Prosaposin (variant Gaucher disease and variant metachromatic leukodystrophy) (psap), Xenopus tropicalis

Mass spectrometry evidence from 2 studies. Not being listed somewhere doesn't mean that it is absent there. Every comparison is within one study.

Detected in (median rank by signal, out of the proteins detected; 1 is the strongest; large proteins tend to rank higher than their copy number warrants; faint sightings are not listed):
* toe tip with claw	#320 of 2100 (1 study)
* embryo	#330 of 1900 (1 study)
* toe tip	#380 of 2300 (1 study)
* back skin	#470 of 2100 (1 study)